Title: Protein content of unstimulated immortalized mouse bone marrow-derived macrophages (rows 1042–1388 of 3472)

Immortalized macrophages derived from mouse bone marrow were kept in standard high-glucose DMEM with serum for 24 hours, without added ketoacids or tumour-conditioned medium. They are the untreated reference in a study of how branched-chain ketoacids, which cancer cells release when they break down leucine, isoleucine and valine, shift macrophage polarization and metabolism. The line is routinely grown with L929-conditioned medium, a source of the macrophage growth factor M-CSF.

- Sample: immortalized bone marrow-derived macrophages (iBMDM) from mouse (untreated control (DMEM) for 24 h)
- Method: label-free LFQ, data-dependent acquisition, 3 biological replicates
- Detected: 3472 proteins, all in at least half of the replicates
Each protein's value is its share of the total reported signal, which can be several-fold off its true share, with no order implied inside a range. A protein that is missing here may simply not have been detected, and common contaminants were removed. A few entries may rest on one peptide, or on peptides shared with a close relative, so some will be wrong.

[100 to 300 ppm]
gene	protein_name
Cdc5l	Cell division cycle 5-like protein
Chmp3	Charged multivesicular body protein 3
Dnajc7	DnaJ homolog subfamily C member 7
Eif2a	Eukaryotic translation initiation factor 2A
Gls	Glutaminase kidney isoform, mitochondrial
Hint2	Adenosine 5'-monophosphoramidase HINT2
Ifit3b	Interferon-induced protein with tetratricopeptide repeats 3B
Igbp1	Immunoglobulin-binding protein 1
Ik	Protein Red
Lgmn	Legumain
Mapk1ip1l	MAPK-interacting and spindle-stabilizing protein-like
Micos10	MICOS complex subunit Mic10
Mpc1	Mitochondrial pyruvate carrier 1
Ndufs4	NADH dehydrogenase [ubiquinone] iron-sulfur protein 4, mitochondrial
Nsf	Vesicle-fusing ATPase
Oxsm	3-oxoacyl-[acyl-carrier-protein] synthase, mitochondrial
Pak1	Serine/threonine-protein kinase PAK 1
Rab11a	Ras-related protein Rab-11A
Rab14	Ras-related protein Rab-14
Rbms1	RNA-binding motif, single-stranded-interacting protein 1
Sf3a2	Splicing factor 3A subunit 2
Siglec1	Sialoadhesin
Smc3	Structural maintenance of chromosomes protein 3
Sptbn1	Spectrin beta chain, non-erythrocytic 1
Syk	Tyrosine-protein kinase SYK
Tcerg1	Transcription elongation regulator 1
Tomm5	Mitochondrial import receptor subunit TOM5 homolog
Tor1aip1	Torsin-1A-interacting protein 1
Tra2a	Transformer-2 protein homolog alpha
Ubap2l	Ubiquitin-associated protein 2-like
Ufm1	Ubiquitin-fold modifier 1
Znf706	Zinc finger protein 706
Znrd2	Protein ZNRD2

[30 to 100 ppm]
gene	protein
Aamp	Angio-associated migratory protein
Aars1	Alanine--tRNA ligase, cytoplasmic
Abi3	ABI gene family member 3
Abraxas2	BRISC complex subunit Abraxas 2
Acadm	Medium-chain specific acyl-CoA dehydrogenase, mitochondrial
Acot2	Acyl-coenzyme A thioesterase 2, mitochondrial
Adissp	Adipose-secreted signaling protein
Afg3l1	Mitochondrial inner membrane m-AAA protease component AFG3L1
Ahcy	Adenosylhomocysteinase
Ak3	GTP:AMP phosphotransferase AK3, mitochondrial
Aldh18a1	Delta-1-pyrroline-5-carboxylate synthase
Aldh9a1	4-trimethylaminobutyraldehyde dehydrogenase
Ampd2	AMP deaminase 2
Ampd3	AMP deaminase 3
Anxa11	Annexin A11
Aoah	Acyloxyacyl hydrolase
Ap2a1	AP-2 complex subunit alpha-1
Ap3b1	AP-3 complex subunit beta-1
Ap3d1	AP-3 complex subunit delta-1
Apip	Methylthioribulose-1-phosphate dehydratase
Arap1	Arf-GAP with Rho-GAP domain, ANK repeat and PH domain-containing protein 1
Arhgef1	Rho guanine nucleotide exchange factor 1
Arhgef7	Rho guanine nucleotide exchange factor 7
Arl3	ADP-ribosylation factor-like protein 3
Aspscr1	Tether containing UBX domain for GLUT4
Atad3a	ATPase family AAA domain-containing protein 3A
Atp2a2	Sarcoplasmic/endoplasmic reticulum calcium ATPase 2
Atxn3	Ataxin-3
Bclaf1	Bcl-2-associated transcription factor 1
Blnk	B-cell linker protein
Bpnt1	3'(2'),5'-bisphosphate nucleotidase 1
Bub3	Mitotic checkpoint protein BUB3
C130026I21Rik	RIKEN cDNA C130026I21 gene
Camk1	Calcium/calmodulin-dependent protein kinase type 1
Casp8	Caspase-8
Cast	Calpastatin
Ccdc124	Coiled-coil domain-containing protein 124
Ccdc47	PAT complex subunit CCDC47
Ccdc50	Coiled-coil domain-containing protein 50
Ccdc93	Coiled-coil domain-containing protein 93
Ccl9	C-C motif chemokine 9
Ccs	Copper chaperone for superoxide dismutase
Cd14	Monocyte differentiation antigen CD14
Cd48	CD48 antigen
Cdca8	Borealin
Cebpb	CCAAT/enhancer-binding protein beta
Cfp	Properdin
Chd4	Chromodomain-helicase-DNA-binding protein 4
Chmp2a	Charged multivesicular body protein 2a
Chordc1	Cysteine and histidine-rich domain-containing protein 1
Clint1	Clathrin interactor 1
Clpx	ATP-dependent clpX-like chaperone, mitochondrial
Cmc1	COX assembly mitochondrial protein homolog
Coa3	Cytochrome c oxidase assembly factor 3 homolog, mitochondrial
Copg1	Coatomer subunit gamma-1
Coro7	Coronin-7
Cpne3	Copine-3
Cpped1	Serine/threonine-protein phosphatase CPPED1
Cpsf6	Cleavage and polyadenylation specificity factor subunit 6
Cs	Citrate synthase, mitochondrial
Csk	Tyrosine-protein kinase CSK
Csnk1d	Casein kinase I isoform delta
Cuta	Protein CutA
Cwc27	Spliceosome-associated protein CWC27 homolog
Cyfip1	Cytoplasmic FMR1-interacting protein 1
Dars1	Aspartate--tRNA ligase, cytoplasmic
Dazap1	DAZ-associated protein 1
Dcaf8	DDB1- and CUL4-associated factor 8
Dctn3	Dynactin subunit 3
Ddi2	Protein DDI1 homolog 2
Ddx42	ATP-dependent RNA helicase DDX42
Dhrs1	Dehydrogenase/reductase SDR family member 1
Dlgap4	Disks large-associated protein 4
Dnaja1	DnaJ homolog subfamily A member 1
Dnaja2	DnaJ homolog subfamily A member 2
Dnm2	Dynamin-2
Dock2	Dedicator of cytokinesis protein 2
Dr1	Protein Dr1
Drap1	Dr1-associated corepressor
Dut	Deoxyuridine 5'-triphosphate nucleotidohydrolase
Dync1li1	Cytoplasmic dynein 1 light intermediate chain 1
Eea1	Early endosome antigen 1
Eif1a	Eukaryotic translation initiation factor 1A
Eif3g	Eukaryotic translation initiation factor 3 subunit G
Eif3h	Eukaryotic translation initiation factor 3 subunit H
Eif4a3	Eukaryotic initiation factor 4A-III
Eif5b	Eukaryotic translation initiation factor 5B
Elob	Elongin-B
Emb	Embigin
Ethe1	Persulfide dioxygenase ETHE1, mitochondrial
Evl	Ena/VASP-like protein
Exosc5	Exosome complex component RRP46
Exosc6	Exosome complex component MTR3
Fam136a	Protein FAM136A
Fkbp15	FK506-binding protein 15
Fkbp8	Peptidyl-prolyl cis-trans isomerase FKBP8
Fmnl1	Formin-like protein 1
Fnbp1	Formin-binding protein 1
Galk2	N-acetylgalactosamine kinase
Gar1	H/ACA ribonucleoprotein complex subunit 1
Gars1	Glycine--tRNA ligase
Gas7	Growth arrest-specific protein 7
Gatd1	Glutamine amidotransferase-like class 1 domain-containing protein 1
Gga1	ADP-ribosylation factor-binding protein GGA1
Glb1	Beta-galactosidase
Gltp	Glycolipid transfer protein
Gm8251	Predicted gene 8251
Gm9774	Predicted pseudogene 9774
Gmip	GEM-interacting protein
Gmps	GMP synthase [glutamine-hydrolyzing]
Gnb2	Guanine nucleotide-binding protein G(I)/G(S)/G(T) subunit beta-2
Gng2	Guanine nucleotide-binding protein G(I)/G(S)/G(O) subunit gamma-2
Gnl3	Guanine nucleotide-binding protein-like 3
Golga4	Golgin subfamily A member 4
Golgb1	Golgi autoantigen, golgin subfamily b, macrogolgin 1
Grk2	Beta-adrenergic receptor kinase 1
Gtf2f2	General transcription factor IIF subunit 2
Guk1	Guanylate kinase
Gyg1	Glycogenin-1
H2-L	H-2 class I histocompatibility antigen, L-D alpha chain
Hars1	Histidine--tRNA ligase, cytoplasmic
Hcfc1	Host cell factor 1
Hck	Tyrosine-protein kinase HCK
Hgs	Hepatocyte growth factor-regulated tyrosine kinase substrate
Hibch	3-hydroxyisobutyryl-CoA hydrolase, mitochondrial
Hmga2	High mobility group protein HMGI-C
Hmgcl	Hydroxymethylglutaryl-CoA lyase, mitochondrial
Hmgn5	High mobility group nucleosome-binding domain-containing protein 5
Hnrnpr	Heterogeneous nuclear ribonucleoprotein R
Hspa1a	Heat shock 70 kDa protein 1A
Htra2	Serine protease HTRA2, mitochondrial
Igf1	Insulin-like growth factor 1
Il16	Pro-interleukin-16
Impdh1	Inosine-5'-monophosphate dehydrogenase 1
Inppl1	Phosphatidylinositol 3,4,5-trisphosphate 5-phosphatase 2
Irak3	Interleukin-1 receptor-associated kinase 3
Irf2bp2	Interferon regulatory factor 2-binding protein 2
Ist1	IST1 homolog
Itsn1	Intersectin-1
Itsn2	Intersectin-2
Kpna1	Importin subunit alpha-5
Lamp1	Lysosome-associated membrane glycoprotein 1
Lamtor4	Ragulator complex protein LAMTOR4
Larp4	La-related protein 4
Lars1	Leucine--tRNA ligase, cytoplasmic
Lcp2	Lymphocyte cytosolic protein 2
Lig1	DNA ligase 1
Llph	Protein LLP homolog
Lnpep	Leucyl-cystinyl aminopeptidase
Lonp1	Lon protease homolog, mitochondrial
Lrrfip1	Leucine-rich repeat flightless-interacting protein 1
Lsm5	U6 snRNA-associated Sm-like protein LSm5
Lxn	Latexin
Lypla2	Acyl-protein thioesterase 2
Lyrm4	LYR motif-containing protein 4
Map2k4	Dual specificity mitogen-activated protein kinase kinase 4
Map7d1	MAP7 domain-containing protein 1
Mapkapk2	MAP kinase-activated protein kinase 2
Mavs	Mitochondrial antiviral-signaling protein
Mcl1	Induced myeloid leukemia cell differentiation protein Mcl-1 homolog
Mcm2	DNA replication licensing factor MCM2
Mcm6	DNA replication licensing factor MCM6
Mcts1	Malignant T-cell-amplified sequence 1
Mrpl15	Large ribosomal subunit protein uL15m
Mrps23	Small ribosomal subunit protein mS23
Mrps34	Small ribosomal subunit protein mS34
Mrps35	Small ribosomal subunit protein mS35
Msr1	Macrophage scavenger receptor types I and II
Msra	Mitochondrial peptide methionine sulfoxide reductase
Mthfd1l	Monofunctional C1-tetrahydrofolate synthase, mitochondrial
Mthfd2	Bifunctional methylenetetrahydrofolate dehydrogenase/cyclohydrolase, mitochondrial
Mycbp	c-Myc-binding protein
Mycbp2	E3 ubiquitin-protein ligase MYCBP2
Myef2	Myelin expression factor 2
Myg1	MYG1 exonuclease
Myo1g	Unconventional myosin-Ig
Nagk	N-acetyl-D-glucosamine kinase
Naglu	Alpha-N-acetylglucosaminidase
Nceh1	Neutral cholesterol ester hydrolase 1
Ndufa5	NADH dehydrogenase [ubiquinone] 1 alpha subcomplex subunit 5
Ndufa6	NADH dehydrogenase [ubiquinone] 1 alpha subcomplex subunit 6
Ndufa7	NADH dehydrogenase [ubiquinone] 1 alpha subcomplex subunit 7
Ndufb10	NADH dehydrogenase [ubiquinone] 1 beta subcomplex subunit 10
Ndufb3	NADH dehydrogenase [ubiquinone] 1 beta subcomplex subunit 3
Ndufs1	NADH-ubiquinone oxidoreductase 75 kDa subunit, mitochondrial
Nherf1	Na(+)/H(+) exchange regulatory cofactor NHE-RF1
Niban1	Protein Niban 1
Nit2	Omega-amidase NIT2
Nop2	28S rRNA (cytosine-C(5))-methyltransferase
Npm3	Nucleoplasmin-3
Nubp1	Cytosolic Fe-S cluster assembly factor NUBP1
Nubp2	Cytosolic Fe-S cluster assembly factor NUBP2
Nudc	Nuclear migration protein nudC
Nup62	Nuclear pore glycoprotein p62
Oxsr1	Serine/threonine-protein kinase OSR1
P2rx7	P2X purinoceptor 7
Pabpc4	Polyadenylate-binding protein
Pacsin2	Protein kinase C and casein kinase substrate in neurons protein 2
Parp1	Poly [ADP-ribose] polymerase 1
Pck2	Phosphoenolpyruvate carboxykinase [GTP], mitochondrial
Pcmt1	Protein-L-isoaspartate(D-aspartate) O-methyltransferase
Pdlim5	PDZ and LIM domain protein 5
Pfas	Phosphoribosylformylglycinamidine synthase
Pfdn6	Prefoldin subunit 6
Phax	Phosphorylated adapter RNA export protein
Pitpnb	Phosphatidylinositol transfer protein beta isoform
Pkn1	Serine/threonine-protein kinase N1
Pnn	Pinin
Poldip3	Polymerase delta-interacting protein 3
Pole3	DNA polymerase epsilon subunit 3
Ppid	Peptidyl-prolyl cis-trans isomerase D
Ppif	Peptidyl-prolyl cis-trans isomerase F, mitochondrial
Ppil1	Peptidyl-prolyl cis-trans isomerase-like 1
Ppm1g	Protein phosphatase 1G
Ppp1r2	Protein phosphatase inhibitor 2
Ppp1r9b	Neurabin-2
Ppp2r2a	Serine/threonine-protein phosphatase 2A 55 kDa regulatory subunit B alpha isoform
Ppp4c	Serine/threonine-protein phosphatase 4 catalytic subunit
Ppp5c	Serine/threonine-protein phosphatase 5
Prpf3	U4/U6 small nuclear ribonucleoprotein Prp3
Prpf6	Pre-mRNA-processing factor 6
Prx	Periaxin
Psip1	PC4 and SFRS1-interacting protein
Psma3	Proteasome subunit alpha type-3
Psmb1	Proteasome subunit beta type-1
Psmb4	Proteasome subunit beta type-4
Psmb6	Proteasome subunit beta type-6
Psmd1	26S proteasome non-ATPase regulatory subunit 1
Pyhin1	Pyrin and HIN domain-containing protein 1
Q8CDN1	Uncharacterized protein C3orf20 homolog
Rab31	Ras-related protein Rab-31
Rab5c	Ras-related protein Rab-5C
Rad23b	UV excision repair protein RAD23 homolog B
Rae1	mRNA export factor
Ralb	Ras-related protein Ral-B
Rap1a	Ras-related protein Rap-1A
Rbm25	RNA-binding protein 25
Rdx	Radixin
Rigi	Antiviral innate immune response receptor RIG-I
Ripk1	Receptor-interacting serine/threonine-protein kinase 1
Rnmt	mRNA cap guanine-N(7) methyltransferase
Rrp1b	Ribosomal RNA processing protein 1 homolog B
S100a13	Protein S100-A13
Sae1	SUMO-activating enzyme subunit 1
Sap18	Histone deacetylase complex subunit SAP18
Sec13	Protein SEC13 homolog
Sec22b	Vesicle-trafficking protein SEC22b
Sec31a	Protein transport protein Sec31A
Serpinb6	Serpin B6
Sf3a3	Splicing factor 3A subunit 3
Sf3b1	Splicing factor 3B subunit 1
Sf3b3	Splicing factor 3B subunit 3
Sfxn3	Sideroflexin-3
Sh3glb2	Endophilin-B2
Shq1	Protein SHQ1 homolog
Slk	STE20-like serine/threonine-protein kinase
Smap1	Stromal membrane-associated protein 1
Smarcc2	SWI/SNF complex subunit SMARCC2
Smc2	Structural maintenance of chromosomes protein 2
Snap29	Synaptosomal-associated protein 29
Snrnp40	U5 small nuclear ribonucleoprotein 40 kDa protein
Snrpa	U1 small nuclear ribonucleoprotein A
Sqor	Sulfide:quinone oxidoreductase, mitochondrial
Sqstm1	Sequestosome-1
Srgap2	SLIT-ROBO Rho GTPase-activating protein 2
Srp14	Signal recognition particle 14 kDa protein
Srsf10	Serine/arginine-rich splicing factor 10
Ssrp1	FACT complex subunit SSRP1
Stat1	Signal transducer and activator of transcription 1
Stk10	Serine/threonine-protein kinase 10
Stk4	Serine/threonine-protein kinase 4
Stub1	E3 ubiquitin-protein ligase CHIP
Stxbp3	Syntaxin-binding protein 3
Sulf1	Extracellular sulfatase Sulf-1
Supt16h	FACT complex subunit SPT16
Swap70	Switch-associated protein 70
Syap1	Synapse-associated protein 1
Tapbp	Tapasin
Tbc1d22a	TBC1 domain family member 22A
Tbc1d5	TBC1 domain family member 5
Tfe3	Transcription factor E3
Thyn1	Thymocyte nuclear protein 1
Tmed10	Transmembrane emp24 domain-containing protein 10
Tmx3	Protein disulfide-isomerase TMX3
Tns3	Tensin-3
Tomm70	Mitochondrial import receptor subunit TOM70
Tp53bp1	TP53-binding protein 1
Tpm1	Tropomyosin alpha-1 chain
Tpr	Nucleoprotein TPR
Ttc1	Tetratricopeptide repeat protein 1
Tubb3	Tubulin beta-3 chain
Twf2	Twinfilin-2
Txnrd1	Thioredoxin reductase 1, cytoplasmic
Uba2	SUMO-activating enzyme subunit 2
Uba52	Ubiquitin-ribosomal protein eL40 fusion protein
Ubtf	Nucleolar transcription factor 1
Ufc1	Ubiquitin-fold modifier-conjugating enzyme 1
Ugdh	UDP-glucose 6-dehydrogenase
Ugt1a1	UDP-glucuronosyltransferase 1A1
Upf1	Regulator of nonsense transcripts 1
Uso1	General vesicular transport factor p115
Vcl	Vinculin
Vps35	Vacuolar protein sorting-associated protein 35
Vps35l	VPS35 endosomal protein-sorting factor-like
Vta1	Vacuolar protein sorting-associated protein VTA1 homolog
Washc2	WASH complex subunit 2
Wdr91	WD repeat-containing protein 91
Wfdc17	Activated macrophage/microglia WAP domain protein
Xdh	Xanthine dehydrogenase/oxidase
Xrn2	5'-3' exoribonuclease 2
Zc3h11a	Zinc finger CCCH domain-containing protein 11A
Zeb2	Zinc finger E-box-binding homeobox 2
Znf207	BUB3-interacting and GLEBS motif-containing protein ZNF207
Znf281	Zinc finger protein 281